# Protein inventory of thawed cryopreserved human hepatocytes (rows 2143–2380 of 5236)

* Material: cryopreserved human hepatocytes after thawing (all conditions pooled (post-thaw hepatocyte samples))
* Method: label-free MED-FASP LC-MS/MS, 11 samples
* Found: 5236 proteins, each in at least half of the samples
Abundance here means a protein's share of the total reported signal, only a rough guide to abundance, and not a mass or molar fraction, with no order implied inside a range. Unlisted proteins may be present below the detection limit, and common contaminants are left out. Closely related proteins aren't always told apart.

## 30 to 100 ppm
* AGPAT1 1-acyl-sn-glycerol-3-phosphate acyltransferase alpha
* ANXA11 Annexin A11
* AS3MT Arsenite methyltransferase
* ATP2B1 Plasma membrane calcium-transporting ATPase 1
* ATXN2 Ataxin 2
* CEACAM1 Cell adhesion molecule CEACAM1
* COL6A1 Collagen alpha-1(VI) chain
* COPZ1 Coatomer subunit zeta-1
* DAP3 Small ribosomal subunit protein mS29
* DDX23 Probable ATP-dependent RNA helicase DDX23
* DMAC2L ATP synthase subunit s, mitochondrial
* EHD1 EH domain-containing protein 1
* EIF1AX/EIF1AY Eukaryotic translation initiation factor 1A, X-chromosomal
* ELOC Elongin-C
* ETF1 Eukaryotic peptide chain release factor subunit 1
* FAM210A Protein FAM210A
* FARS2 Phenylalanine--tRNA ligase, mitochondrial
* GCK Hexokinase-4
* GCLM Glutamate--cysteine ligase regulatory subunit
* GHDC GH3 domain-containing protein
* GMPPB Mannose-1-phosphate guanylyltransferase catalytic subunit beta
* GOSR2 Golgi SNAP receptor complex member 2
* GPT2 Alanine aminotransferase 2
* KNG1 Kininogen-1
* LAMC1 Laminin subunit gamma-1
* LARP1 La-related protein 1
* MARCHF5 E3 ubiquitin-protein ligase MARCHF5
* MRPL15 Large ribosomal subunit protein uL15m
* MRPS31 Small ribosomal subunit protein mS31
* NFIC Nuclear factor 1 C-type
* PAXX Protein PAXX
* PI4KA Phosphatidylinositol 4-kinase alpha
* PKP4 Plakophilin-4
* PNKD Probable thioesterase PNKD
* PPP1R7 Protein phosphatase 1 regulatory subunit 7
* PRPF4 U4/U6 small nuclear ribonucleoprotein Prp4
* PSMB9 Proteasome subunit beta type-9
* PSMD5 26S proteasome non-ATPase regulatory subunit 5
* RAB3GAP2 Rab3 GTPase-activating protein non-catalytic subunit
* RANGAP1 Ran GTPase-activating protein 1
* RAPH1 Ras-associated and pleckstrin homology domains-containing protein 1
* RBM10 RNA-binding protein 10
* RBM17 Splicing factor 45
* RDH5 Retinol dehydrogenase 5
* SAA4 Serum amyloid A-4 protein
* SCLY Selenocysteine lyase
* SLC3A2 Amino acid transporter heavy chain SLC3A2
* SLC67A1 Solute carrier family 67 member A1
* STAT2 Signal transducer and activator of transcription 2
* TBC1D24 TBC1 domain family member 24
* TIMM17B Mitochondrial import inner membrane translocase subunit Tim17-B
* TMX2 Thioredoxin-related transmembrane protein 2
* TPD52L2 Tumor protein D54
* TRA2B Transformer-2 protein homolog beta
* UBQLN1 Ubiquilin-1
* UGT1A3 UDP-glucuronosyltransferase 1A3
* USP39 Ubiquitin carboxyl-terminal hydrolase 39
* ZNF207 BUB3-interacting and GLEBS motif-containing protein ZNF207

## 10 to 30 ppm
* ABCB6 ATP-binding cassette sub-family B member 6
* ACOT12 Acetyl-coenzyme A thioesterase
* ADD1 Alpha-adducin
* ADSL Adenylosuccinate lyase
* AKT2 RAC-beta serine/threonine-protein kinase
* ALAS1 5-aminolevulinate synthase, non-specific, mitochondrial
* ALG6 Dolichyl pyrophosphate Man9GlcNAc2 alpha-1,3-glucosyltransferase
* AP3B1 AP-3 complex subunit beta-1
* APOL3 Apolipoprotein L3
* AQP11 Aquaporin-11
* ARHGEF12 Rho guanine nucleotide exchange factor 12
* ASPG 60 kDa lysophospholipase
* BTD Biotinidase
* BTF3 Transcription factor BTF3
* CA5A Carbonic anhydrase 5A, mitochondrial
* CARS1 Cysteine--tRNA ligase, cytoplasmic
* CAST Calpastatin
* CCDC51 Mitochondrial potassium channel
* CD82 CD82 antigen
* CDC37 Hsp90 co-chaperone Cdc37
* CDH2 Cadherin-2
* CDIPT CDP-diacylglycerol--inositol 3-phosphatidyltransferase
* CDS2 Phosphatidate cytidylyltransferase 2
* CEBPZ CCAAT/enhancer-binding protein zeta
* CHID1 Chitinase domain-containing protein 1
* CNN3 Calponin-3
* COL18A1 Collagen alpha-1(XVIII) chain
* COPS2 COP9 signalosome complex subunit 2
* COPS4 COP9 signalosome complex subunit 4
* CTNNBL1 Beta-catenin-like protein 1
* CUL3 Cullin-3
* DBNL Drebrin-like protein
* DCTN1 Dynactin subunit 1
* DDI2 Protein DDI1 homolog 2
* DDX27 Probable ATP-dependent RNA helicase DDX27
* DDX47 Probable ATP-dependent RNA helicase DDX47
* DERA Deoxyribose-phosphate aldolase
* DGUOK Deoxyguanosine kinase, mitochondrial
* DIDO1 Death-inducer obliterator 1
* DNAJC1 DnaJ homolog subfamily C member 1
* DNAJC13 DnaJ homolog subfamily C member 13
* DNAJC19 Mitochondrial import inner membrane translocase subunit TIM14
* DPYD Dihydropyrimidine dehydrogenase [NADP(+)]
* DRG1 Developmentally-regulated GTP-binding protein 1
* E9PAM4 Phosphatidylinositol 4-kinase type 2
* E9PSI1 Transmembrane 9 superfamily member
* EDEM3 ER degradation-enhancing alpha-mannosidase-like protein 3
* EEFSEC Selenocysteine-specific elongation factor
* EIF4H Eukaryotic translation initiation factor 4H
* ELAC2 Zinc phosphodiesterase ELAC protein 2
* EPB41L2 Band 4.1-like protein 2
* EPS15 Epidermal growth factor receptor substrate 15
* ERAP2 Endoplasmic reticulum aminopeptidase 2
* FARSA Phenylalanine--tRNA ligase alpha subunit
* FBLL1 RNA 2'-O-methyltransferase FBLL1
* FGGY FGGY carbohydrate kinase domain-containing protein
* FKBP9 Peptidyl-prolyl cis-trans isomerase FKBP9
* FLNA Filamin-A
* FUOM Fucose mutarotase
* GALNS N-acetylgalactosamine-6-sulfatase
* GNA11 Guanine nucleotide-binding protein subunit alpha-11
* GNPNAT1 Glucosamine 6-phosphate N-acetyltransferase
* GOLGA4 Golgin subfamily A member 4
* GSTT2B/GSTT2 Glutathione S-transferase theta-2B
* HEBP2 Heme-binding protein 2
* HPCAL1/HPCA Hippocalcin-like protein 1
* IFITM3/IFITM2/IFITM1 Interferon-induced transmembrane protein 3
* INTS4 Integrator complex subunit 4
* IPO9 Importin-9
* ITSN1 Intersectin-1
* KDSR 3-ketodihydrosphingosine reductase
* KIF5B Kinesin-1 heavy chain
* KPNA3 Importin subunit alpha-4
* LAMTOR3 Ragulator complex protein LAMTOR3
* LCN2 Neutrophil gelatinase-associated lipocalin
* LLGL2 LLGL scribble cell polarity complex component 2
* LPGAT1 Acyl-CoA:lysophosphatidylglycerol acyltransferase 1
* LSM2 U6 snRNA-associated Sm-like protein LSm2
* LSM6 U6 snRNA-associated Sm-like protein LSm6
* LYZ Lysozyme C
* M6PR Cation-dependent mannose-6-phosphate receptor
* MAP2K1 Dual specificity mitogen-activated protein kinase kinase 1
* MARS2 Methionine--tRNA ligase, mitochondrial
* MBLAC2 Acyl-coenzyme A thioesterase MBLAC2
* MCC Colorectal mutant cancer protein
* MKKS Alternative protein MKKS
* MON2 Protein MON2 homolog
* MPRIP Myosin phosphatase Rho-interacting protein
* MRPL24 Large ribosomal subunit protein uL24m
* MRPL28 Large ribosomal subunit protein bL28m
* MRPL30 Large ribosomal subunit protein uL30m
* MRPL4 Large ribosomal subunit protein uL4m
* MRPL43 Large ribosomal subunit protein mL43
* MRPL47 Large ribosomal subunit protein uL29m
* MRPS9 Small ribosomal subunit protein uS9m
* MSANTD4 Myb/SANT-like DNA-binding domain-containing protein 4
* MSMO1 Methylsterol monooxygenase 1
* MSRB2 Methionine-R-sulfoxide reductase B2, mitochondrial
* MTAP S-methyl-5'-thioadenosine phosphorylase
* NARS1 Asparagine--tRNA ligase, cytoplasmic
* NASP Nuclear autoantigenic sperm protein
* NDUFAF7 Protein arginine methyltransferase NDUFAF7, mitochondrial
* NDUFB2 NADH dehydrogenase [ubiquinone] 1 beta subcomplex subunit 2, mitochondrial
* NECTIN2 Nectin-2
* NFU1 NFU1 iron-sulfur cluster scaffold homolog, mitochondrial
* NOC2L Nucleolar complex protein 2 homolog
* NPLOC4 Nuclear protein localization protein 4 homolog
* NT5C 5'(3')-deoxyribonucleotidase, cytosolic type
* NT5DC1 5'-nucleotidase domain-containing protein 1
* NT5E 5'-nucleotidase
* NTPCR Cancer-related nucleoside-triphosphatase
* NUCKS1 Nuclear ubiquitous casein and cyclin-dependent kinase substrate 1
* NUP160 Nuclear pore complex protein Nup160
* NUP62 Nuclear pore glycoprotein p62
* ORMDL3 ORM1-like protein 3
* PAFAH1B1 Platelet-activating factor acetylhydrolase IB subunit beta
* PBXIP1 Pre-B-cell leukemia transcription factor-interacting protein 1
* PDSS2 All trans-polyprenyl-diphosphate synthase PDSS2
* PDXDC1 Pyridoxal-dependent decarboxylase domain-containing protein 1
* PELP1 Proline-, glutamic acid- and leucine-rich protein 1
* PEX11A Peroxisomal membrane protein 11A
* PEX16 Peroxisomal membrane protein PEX16
* PKM Pyruvate kinase PKM
* PLGRKT Plasminogen receptor (KT)
* POLR2A DNA-directed RNA polymerase II subunit RPB1
* PPCS Phosphopantothenate--cysteine ligase
* PPID Peptidyl-prolyl cis-trans isomerase D
* PREP Prolyl endopeptidase
* PRKAR1A cAMP-dependent protein kinase type I-alpha regulatory subunit
* PRODH Proline dehydrogenase 1, mitochondrial
* PSMB10 Proteasome subunit beta type-10
* PTEN Phosphatidylinositol 3,4,5-trisphosphate 3-phosphatase and dual-specificity protein phosphatase PTEN
* PTPA Serine/threonine-protein phosphatase 2A activator
* QKI KH domain-containing RNA-binding protein QKI
* QRSL1 Glutamyl-tRNA(Gln) amidotransferase subunit A, mitochondrial
* RAB29 Ras-related protein Rab-7L1
* RABL3 Rab-like protein 3
* RAP2C Ras-related protein Rap-2c
* RBBP4 Histone-binding protein RBBP4
* RETREG3 Reticulophagy regulator 3
* ROCK2 Rho-associated protein kinase 2
* RP2 Protein XRP2
* RRP12 RRP12-like protein
* S100A8 Protein S100-A8
* SAT2 Thialysine N-epsilon-acetyltransferase
* SCD Stearoyl-CoA desaturase
* SDC4 Syndecan-4
* SEC14L4 SEC14-like protein 4
* SEH1L Nucleoporin SEH1
* SERPINB6 Serpin B6
* SIAE Sialate O-acetylesterase
* SLC20A2 Sodium-dependent phosphate transporter 2
* SLC25A46 Mitochondrial outer membrane protein SLC25A46
* SMARCC2 SWI/SNF complex subunit SMARCC2
* SNX3 Sorting nexin-3
* SRD5A2 3-oxo-5-alpha-steroid 4-dehydrogenase 2
* SRP19 Signal recognition particle 19 kDa protein
* SSRP1 FACT complex subunit SSRP1
* STX12 Syntaxin-12
* STX4 Syntaxin-4
* SYPL1 Synaptophysin-like protein 1
* SYVN1 E3 ubiquitin-protein ligase synoviolin
* TCOF1 Treacle protein
* THOP1 Thimet oligopeptidase
* THYN1 Thymocyte nuclear protein 1
* TIMM9 Mitochondrial import inner membrane translocase subunit Tim9
* TM9SF4 Transmembrane 9 superfamily member 4
* TMEM160 Transmembrane protein 160
* TNPO1 Transportin-1
* TNS3 Tensin-3
* TRIOBP TRIO and F-actin-binding protein
* TRIP12 E3 ubiquitin-protein ligase TRIP12
* TSN Translin
* TXNL1 Thioredoxin-like protein 1
* UBA6 Ubiquitin-like modifier-activating enzyme 6
* UPF2 Regulator of nonsense transcripts 2
* VIL1 Villin-1
* VTA1 Vacuolar protein sorting-associated protein VTA1 homolog
* WDR18 WD repeat-containing protein 18
* XPNPEP1 Xaa-Pro aminopeptidase 1